TBX18 – T-box transcription factor TBX18, Homo sapiens

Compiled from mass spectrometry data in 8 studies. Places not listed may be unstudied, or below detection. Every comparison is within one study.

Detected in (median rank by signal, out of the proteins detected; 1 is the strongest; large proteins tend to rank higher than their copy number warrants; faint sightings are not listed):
  soleus muscle  rank 2300 of 5800 (1 study)
  Flp-In T-REx 293 cells  rank 4700 of 8300 (1 study)
  HEK293 cells  rank 6000 of 8700 (1 study)

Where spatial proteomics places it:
  nucleus  NCI-H727 cells

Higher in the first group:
  brain microvessels isolated from post-mortem human cortex; development group (neonates and infants) vs children and adults: 3.2-fold (n=10)
  human HEK293T cells; MLN4924 (2 µM, 24 h) vs DMSO: 1.8-fold (n=3)

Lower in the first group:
  human A549 lung epithelial cells; A. baumannii outer membrane vesicles (100 μg/ml, 3 h) vs PBS: 1.6-fold (n=5)
  human induced pluripotent stem cells 201B7 vs human dermal fibroblasts HDF1388 in culture; iPSC 201B7 vs parental dermal fibroblasts: quantified only in Fibroblasts (n=3)